**Uncharacterized protein (Tc00.1047053504427.64) in Trypanosoma cruzi**

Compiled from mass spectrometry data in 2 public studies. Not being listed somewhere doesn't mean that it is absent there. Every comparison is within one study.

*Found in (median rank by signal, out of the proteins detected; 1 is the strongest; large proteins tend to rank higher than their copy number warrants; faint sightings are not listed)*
cultured cells; no. 350 of 1900 (1 study)
trypomastigotes; no. 1500 of 3400 (1 study)
cultured cells; no. 1300 of 1900 (1 study)
epimastigotes; no. 3200 of 7500 (1 study)